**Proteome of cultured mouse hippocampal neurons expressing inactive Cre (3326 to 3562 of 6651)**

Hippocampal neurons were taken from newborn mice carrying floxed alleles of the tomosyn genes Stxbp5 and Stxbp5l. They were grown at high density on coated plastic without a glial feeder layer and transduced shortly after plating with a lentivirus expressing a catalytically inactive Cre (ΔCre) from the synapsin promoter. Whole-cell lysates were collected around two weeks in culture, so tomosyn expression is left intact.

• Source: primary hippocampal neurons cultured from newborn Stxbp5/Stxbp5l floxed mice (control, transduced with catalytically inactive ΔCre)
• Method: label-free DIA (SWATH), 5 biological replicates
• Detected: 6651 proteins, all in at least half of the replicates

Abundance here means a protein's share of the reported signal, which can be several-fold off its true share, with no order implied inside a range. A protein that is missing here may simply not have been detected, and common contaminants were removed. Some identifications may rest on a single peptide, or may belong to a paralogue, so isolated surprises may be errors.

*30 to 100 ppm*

| gene name | protein id | name |
| --- | --- | --- |
| Abcb4 | P21440 | Phosphatidylcholine translocator ABCB4 |
| Abcb7 | Q61102 | Iron-sulfur clusters transporter ABCB7, mitochondrial |
| Abcb8 | Q9CXJ4 | Mitochondrial potassium channel ATP-binding subunit |
| Acad11 | Q80XL6 | Acyl-CoA dehydrogenase family member 11 |
| Acp6 | Q8BP40 | Lysophosphatidic acid phosphatase type 6 |
| Actl6b/Actl6a | Q99MR0 | Actin-like protein 6B |
| Acyp2 | P56375 | Acylphosphatase-2 |
| Adap2 | Q8R2V5 | Arf-GAP with dual PH domain-containing protein 2 |
| Adcy2 | Q80TL1 | Adenylate cyclase type 2 |
| Adi1 | Q99JT9 | Acireductone dioxygenase |
| Ado | Q6PDY2 | 2-aminoethanethiol dioxygenase |
| Adpgk | Q8VDL4 | ADP-dependent glucokinase |
| Adprs | Q8CG72 | ADP-ribosylhydrolase ARH3 |
| Afg3l1 | Q920A7 | Mitochondrial inner membrane m-AAA protease component AFG3L1 |
| Aga | Q64191 | N(4)-(beta-N-acetylglucosaminyl)-L-asparaginase |
| Ago1 | Q8CJG1 | Protein argonaute-1 |
| Agpat5 | Q9D1E8 | 1-acyl-sn-glycerol-3-phosphate acyltransferase epsilon |
| Alg10b | Q3UGP8 | Dol-P-Glc:Glc(2)Man(9)GlcNAc(2)-PP-Dol alpha-1,2-glucosyltransferase |
| Ampd3 | O08739 | AMP deaminase 3 |
| Ankrd13d | Q6PD24 | Ankyrin repeat domain-containing protein 13D |
| Ankrd44 | B2RXR6 | Serine/threonine-protein phosphatase 6 regulatory ankyrin repeat subunit B |
| Ankrd50 | A6H6J9 | ANK_REP_REGION domain-containing protein |
| Ano6 | Q6P9J9 | Anoctamin-6 |
| Aox1 | O54754 | Aldehyde oxidase 1 |
| Aplp1 | Q03157 | Amyloid beta precursor like protein 1 |
| Arhgap39 | P59281 | Rho GTPase-activating protein 39 |
| Arhgef4 | Q7TNR9 | Rho guanine nucleotide exchange factor 4 |
| Arl10 | Q9QXJ4 | ADP-ribosylation factor-like protein 10 |
| Arrb2 | Q91YI4 | Beta-arrestin-2 |
| Atrx | Q61687 | Transcriptional regulator ATRX |
| Bnip1 | Q6QD59 | Vesicle transport protein SEC20 |
| C2cd4c | Q5HZI2 | C2 calcium-dependent domain-containing protein 4C |
| Ca5b | Q9QZA0 | Carbonic anhydrase 5B, mitochondrial |
| Cadps2 | Q8BYR5 | Calcium-dependent secretion activator 2 |
| Calcoco1 | Q8CGU1 | Calcium-binding and coiled-coil domain-containing protein 1 |
| Carmil1 | Q6EDY6 | F-actin-uncapping protein LRRC16A |
| Casq1 | O09165 | Calsequestrin-1 |
| Cc2d1a | Q8K1A6 | Coiled-coil and C2 domain-containing protein 1A |
| Ccdc92 | Q8VDN4 | Coiled-coil domain-containing protein 92 |
| Cd34 | Q64314 | Hematopoietic progenitor cell antigen CD34 |
| Cdh10 | P70408 | Cadherin-10 |
| Celf3 | Q8CIN6 | CUGBP Elav-like family member 3 |
| Chek1 | O35280 | Serine/threonine-protein kinase Chk1 |
| Cln5 | Q3UMW8 | Bis(monoacylglycero)phosphate synthase CLN5 |
| Cmtm5 | Q9D6G9 | CKLF-like MARVEL transmembrane domain-containing protein 5 |
| Cog1 | Q9Z160 | Conserved oligomeric Golgi complex subunit 1 |
| Cog7 | Q3UM29 | Conserved oligomeric Golgi complex subunit 7 |
| Commd4 | Q9CQ02 | COMM domain-containing protein 4 |
| Commd7 | Q8BG94 | COMM domain-containing protein 7 |
| Cpox | P36552 | Oxygen-dependent coproporphyrinogen-III oxidase, mitochondrial |
| Creg1 | O88668 | Protein CREG1 |
| Crot | Q9DC50 | Peroxisomal carnitine O-octanoyltransferase |
| Crtc1 | Q68ED7 | CREB-regulated transcription coactivator 1 |
| Csdc2 | Q91YQ3 | Cold shock domain-containing protein C2 |
| Ctdp1 | Q7TSG2 | RNA polymerase II subunit A C-terminal domain phosphatase |
| Cth | Q8VCN5 | Cystathionine gamma-lyase |
| Ctnnal1 | O88327 | Alpha-catulin |
| Cystm1 | Q8K353 | Cysteine-rich and transmembrane domain-containing protein 1 |
| Dab2 | P98078 | Disabled homolog 2 |
| Dars2 | Q8BIP0 | Aspartate--tRNA ligase, mitochondrial |
| Dlgap1 | Q9D415 | Disks large-associated protein 1 |
| Dmac1 | Q9CQ00 | Distal membrane-arm assembly complex protein 1 |
| Dnaaf5 | B9EJR8 | Dynein axonemal assembly factor 5 |
| Dnajb6/Dnajb2 | O54946 | DnaJ homolog subfamily B member 6 |
| Dnajc2 | P54103 | DnaJ homolog subfamily C member 2 |
| Dock4 | P59764 | Dedicator of cytokinesis protein 4 |
| Ecsit | Q9QZH6 | Evolutionarily conserved signaling intermediate in Toll pathway, mitochondrial |
| Eefsec | Q9JHW4 | Selenocysteine-specific elongation factor |
| Eif1ax | Q8BMJ3 | Eukaryotic translation initiation factor 1A, X-chromosomal |
| Eif2b2 | Q99LD9 | Translation initiation factor eIF2B subunit beta |
| Emc6 | Q9CQW0 | ER membrane protein complex subunit 6 |
| Endog | O08600 | Endonuclease G, mitochondrial |
| Entpd6 | Q3U0P5 | Ectonucleoside triphosphate diphosphohydrolase 6 |
| Eps15 | P42567 | Epidermal growth factor receptor substrate 15 |
| Erbb2/Egfr/Erbb4 | P70424 | Receptor tyrosine-protein kinase erbB-2 |
| Ethe1 | Q9DCM0 | Persulfide dioxygenase ETHE1, mitochondrial |
| Fam114a2 | Q8VE88 | Protein FAM114A2 |
| Fam171b | Q14CH0 | Protein FAM171B |
| Fbxl18 | E9PYR1 | F-box domain-containing protein |
| Fbxo3 | Q9DC63 | F-box only protein 3 |
| Fen1 | P39749 | Flap endonuclease 1 |
| Fgfr1/Fgfr2/Fgfr4/… | P16092 | Fibroblast growth factor receptor 1 |
| Fmod | P50608 | Fibromodulin |
| Fntb | Q8K2I1 | Protein farnesyltransferase subunit beta |
| Gabrb1/Gabrb3/Gabrb2 | P50571 | Gamma-aminobutyric acid receptor subunit beta-1 |
| Garnl3 | Q3V0G7 | GTPase-activating Rap/Ran-GAP domain-like protein 3 |
| Get1 | Q8K0D7 | Guided entry of tail-anchored proteins factor 1 |
| Get4 | Q9D1H7 | Golgi to ER traffic protein 4 homolog |
| Gopc | Q8BH60 | Golgi-associated PDZ and coiled-coil motif-containing protein |
| Gria3 | Q9Z2W9 | Glutamate receptor 3 |
| Gsdme | Q9Z2D3 | Gasdermin-E |
| Gyg1 | Q9R062 | Glycogenin-1 |
| Hacd2 | Q9D3B1 | Very-long-chain (3R)-3-hydroxyacyl-CoA dehydratase 2 |
| Hdgfl2 | Q3UMU9 | Hepatoma-derived growth factor-related protein 2 |
| Hectd1 | Q69ZR2 | E3 ubiquitin-protein ligase HECTD1 |
| Hecw2 | Q6I6G8 | E3 ubiquitin-protein ligase HECW2 |
| Hemk2 | Q6SKR2 | Methyltransferase HEMK2 |
| Hmgb2 | P30681 | High mobility group protein B2 |
| Homer3/Homer2/Homer1 | Q99JP6 | Homer protein homolog 3 |
| Hs2st1 | Q8R3H7 | Heparan sulfate 2-O-sulfotransferase 1 |
| Ift25 | Q9D6H2 | Intraflagellar transport protein 25 homolog |
| Irs2 | P81122 | Insulin receptor substrate 2 |
| Itga7 | Q61738 | Integrin alpha-7 |
| Itpka | Q8R071 | Inositol-trisphosphate 3-kinase A |
| Katnb1 | Q8BG40 | Katanin p80 WD40 repeat-containing subunit B1 |
| Kiaa0319l | Q8K135 | Dyslexia-associated protein KIAA0319-like protein |
| Kyat1 | Q8BTY1 | Kynurenine--oxoglutarate transaminase 1 |
| Las1l | A2BE28 | Ribosomal biogenesis protein LAS1L |
| Lmo7 | E9PYF4 | LIM domain only 7 |
| Lpp | Q8BFW7 | Lipoma-preferred partner homolog |
| Lrrc8c | Q8R502 | Volume-regulated anion channel subunit LRRC8C |
| Maea | Q4VC33 | E3 ubiquitin-protein transferase MAEA |
| Mark1 | Q8VHJ5 | Serine/threonine-protein kinase MARK1 |
| Mark4 | Q8CIP4 | MAP/microtubule affinity-regulating kinase 4 |
| Matk | P41242 | Megakaryocyte-associated tyrosine-protein kinase |
| Mcat | Q8R3F5 | Malonyl-CoA-acyl carrier protein transacylase, mitochondrial |
| MGI:1916801 | Q8C3W1 | Uncharacterized protein C1orf198 homolog |
| Micu2 | Q8CD10 | Calcium uptake protein 2, mitochondrial |
| Miga2 | Q8BK03 | Mitoguardin 2 |
| Mipep | A6H611 | Mitochondrial intermediate peptidase |
| Mix23 | Q8R3Q6 | Protein MIX23 |
| Mlf2 | Q99KX1 | Myeloid leukemia factor 2 |
| Mlst8 | Q9DCJ1 | Target of rapamycin complex subunit LST8 |
| Mpdz | Q8VBX6 | Multiple PDZ domain protein |
| Mrpl13 | Q9D1P0 | Large ribosomal subunit protein uL13m |
| Mrpl24 | Q9CQ06 | Large ribosomal subunit protein uL24m |
| Mrpl58 | Q8R035 | Large ribosomal subunit protein mL62 |
| Mrps2 | Q924T2 | Small ribosomal subunit protein uS2m |
| Mrps28 | Q9CY16 | Small ribosomal subunit protein bS1m |
| Mrps9 | Q9D7N3 | Small ribosomal subunit protein uS9m |
| Msi1 | Q61474 | RNA-binding protein Musashi homolog 1 |
| Mtmr1 | Q9Z2C4 | Phosphatidylinositol-3-phosphate phosphatase MTMR1 |
| Naa11/Naa10 | Q3UX61 | N-alpha-acetyltransferase 11 |
| Nckipsd | Q9ESJ4 | NCK-interacting protein with SH3 domain |
| Ndufaf1 | Q9CWX2 | Complex I intermediate-associated protein 30, mitochondrial |
| Nemf | Q8CCP0 | Ribosome quality control complex subunit NEMF |
| Nlgn2 | Q69ZK9 | Neuroligin-2 |
| Nsmf | Q99NF2 | NMDA receptor synaptonuclear signaling and neuronal migration factor |
| Ntmt1 | Q8R2U4 | N-terminal Xaa-Pro-Lys N-methyltransferase 1 |
| Ntng2 | Q8R4F1 | Netrin-G2 |
| Nup133 | Q8R0G9 | Nuclear pore complex protein Nup133 |
| Nup205 | A0A0J9YUD5 | Nucleoporin 205 |
| Nup210 | Q9QY81 | Nuclear pore membrane glycoprotein 210 |
| Nup98 | Q6PFD9 | Nuclear pore complex protein Nup98-Nup96 |
| Nxf1 | Q99JX7 | Nuclear RNA export factor 1 |
| Oscp1 | Q8BHW2 | Protein OSCP1 |
| Pak5 | Q8C015 | Serine/threonine-protein kinase PAK 5 |
| Pam | P97467 | Peptidyl-glycine alpha-amidating monooxygenase |
| Pank2/Pank3 | Q7M753 | Pantothenate kinase 2, mitochondrial |
| Parl | Q5XJY4 | Presenilin-associated rhomboid-like protein, mitochondrial |
| Pcdh17 | E9PXF0 | Protocadherin 17 |
| Pcdh19 | Q80TF3 | Protocadherin-19 |
| Pds5a | Q6A026 | Sister chromatid cohesion protein PDS5 homolog A |
| Pds5b | Q4VA53 | Sister chromatid cohesion protein PDS5 homolog B |
| Pdzd8 | B9EJ80 | PDZ domain-containing protein 8 |
| Phkb | Q7TSH2 | Phosphorylase b kinase regulatory subunit beta |
| Pkn1 | P70268 | Serine/threonine-protein kinase N1 |
| Pla2g15 | Q8VEB4 | Lysosomal phospholipase A and acyltransferase |
| Plcb3 | P51432 | 1-phosphatidylinositol 4,5-bisphosphate phosphodiesterase beta-3 |
| Plekha7 | Q3UIL6 | Pleckstrin homology domain-containing family A member 7 |
| Pnn | O35691 | Pinin |
| Pnpt1 | Q8K1R3 | Polyribonucleotide nucleotidyltransferase 1, mitochondrial |
| Polr2b | Q8CFI7 | DNA-directed RNA polymerase II subunit RPB2 |
| Polr2c | P97760 | DNA-directed RNA polymerase II subunit RPB3 |
| Prnp | P04925 | Major prion protein |
| Pros1 | Q08761 | Vitamin K-dependent protein S |
| Ptgr1 | Q91YR9 | Prostaglandin reductase 1 |
| Ptpn12 | P35831 | Tyrosine-protein phosphatase non-receptor type 12 |
| Pum1 | Q80U78 | Pumilio homolog 1 |
| Qrich1 | Q3UA37 | Transcriptional regulator QRICH1 |
| Rabgap1l | A6H6A9 | Rab GTPase-activating protein 1-like |
| Rabgef1 | Q9JM13 | Rab5 GDP/GTP exchange factor |
| Rap2c | Q8BU31 | Ras-related protein Rap-2c |
| Raver1 | Q9CW46 | Ribonucleoprotein PTB-binding 1 |
| Rbfox3/Rbfox2/Rbfox1 | Q8BIF2 | RNA binding protein fox-1 homolog 3 |
| Rbm4/Rbm4b | Q8C7Q4 | RNA-binding protein 4 |
| Retreg2 | Q6NS82 | Reticulophagy regulator 2 |
| Rfx1/Rfx2/Rfx3 | P48377 | MHC class II regulatory factor RFX1 |
| Rims3 | Q80U57 | Regulating synaptic membrane exocytosis protein 3 |
| Robo1/Robo2 | O89026 | Roundabout homolog 1 |
| Rprd1a | Q8VDS4 | Regulation of nuclear pre-mRNA domain-containing protein 1A |
| Rprd1b | Q9CSU0 | Regulation of nuclear pre-mRNA domain-containing protein 1B |
| Rps15 | P62843 | Small ribosomal subunit protein uS19 |
| Scaf8 | Q6DID3 | SR-related and CTD-associated factor 8 |
| Scamp3 | O35609 | Secretory carrier-associated membrane protein 3 |
| Sec16a | E9QAT4 | Protein transport protein Sec16A |
| Sec23b | Q9D662 | Protein transport protein Sec23B |
| Selenoo | Q9DBC0 | Protein adenylyltransferase SelO, mitochondrial |
| Sema3c | Q62181 | Semaphorin-3C |
| Serinc5 | Q8BHJ6 | Serine incorporator 5 |
| Sf1 | Q64213 | Splicing factor 1 |
| Sf3b4 | Q8QZY9 | Splicing factor 3B subunit 4 |
| Sgsm1 | Q8BPQ7 | Small G protein signaling modulator 1 |
| Sh3gl3 | Q62421 | Endophilin-A3 |
| Shank1 | D3YZU1 | SH3 and multiple ankyrin repeat domains protein 1 |
| Slc35b2 | Q91ZN5 | Adenosine 3'-phospho 5'-phosphosulfate transporter 1 |
| Smad4 | P97471 | Mothers against decapentaplegic homolog 4 |
| Snap23/Snap25 | O09044 | Synaptosomal-associated protein 23 |
| Snph | Q80U23 | Syntaphilin |
| Snrk | Q8VDU5 | SNF-related serine/threonine-protein kinase |
| Snx15 | Q91WE1 | Sorting nexin-15 |
| Snx7 | Q9CY18 | Sorting nexin-7 |
| Sos1 | Q62245 | Son of sevenless homolog 1 |
| Sos2/Sos1 | Q02384 | Son of sevenless homolog 2 |
| Specc1l | Q2KN98 | Cytospin-A |
| Spg21 | Q9CQC8 | Maspardin |
| Sphk2 | Q9JIA7 | Sphingosine kinase 2 |
| Spock2 | Q9ER58 | Testican-2 |
| Stx6 | Q9JKK1 | Syntaxin-6 |
| Sugp2 | Q8CH09 | SURP and G-patch domain-containing protein 2 |
| Sv2c | Q69ZS6 | Synaptic vesicle glycoprotein 2C |
| Syngr2 | O55101 | Synaptogyrin-2 |
| Tab1 | Q8CF89 | TGF-beta-activated kinase 1 and MAP3K7-binding protein 1 |
| Tapt1 | Q4VBD2 | Transmembrane anterior posterior transformation protein 1 |
| Tbrg4 | Q91YM4 | FAST kinase domain-containing protein 4 |
| Tdrkh | Q80VL1 | Tudor and KH domain-containing protein |
| Thoc1 | Q8R3N6 | THO complex subunit 1 |
| Tmem201 | A2A8U2 | Transmembrane protein 201 |
| Tnfaip8 | Q921Z5 | Tumor necrosis factor alpha-induced protein 8 |
| Tomm20 | Q9DCC8 | Mitochondrial import receptor subunit TOM20 homolog |
| Tomm40l | Q9CZR3 | Mitochondrial import receptor subunit TOM40B |
| Tpr | F6ZDS4 | Nucleoprotein TPR |
| Trmt112 | Q9DCG9 | Multifunctional methyltransferase subunit TRM112-like protein |
| Tsc22d2/Tsc22d1/Tsc22d4/… | E9Q7M2 | TSC22 domain family protein 2 |
| Tspyl4 | Q8VD63 | Testis-specific Y-encoded-like protein 4 |
| Ttc39b | Q8BYY4 | Tetratricopeptide repeat protein 39B |
| Txlna | Q6PAM1 | Alpha-taxilin |
| Ube3c | Q80U95 | Ubiquitin-protein ligase E3C |
| Ubtf | P25976 | Nucleolar transcription factor 1 |
| Uqcr10 | Q8R1I1 | Cytochrome b-c1 complex subunit 9 |
| Vma12 | Q5SYH2 | Vacuolar ATPase assembly protein VMA12 |
| Vps33b | P59016 | Vacuolar protein sorting-associated protein 33B |
| Xrn2 | Q9DBR1 | 5'-3' exoribonuclease 2 |
| Zbtb20 | Q8K0L9 | Zinc finger and BTB domain-containing protein 20 |
| Zbtb8os | Q505B7 | Protein archease |
| Znrd2 | P56873 | Protein ZNRD2 |
| Zranb2 | Q9R020 | Zinc finger Ran-binding domain-containing protein 2 |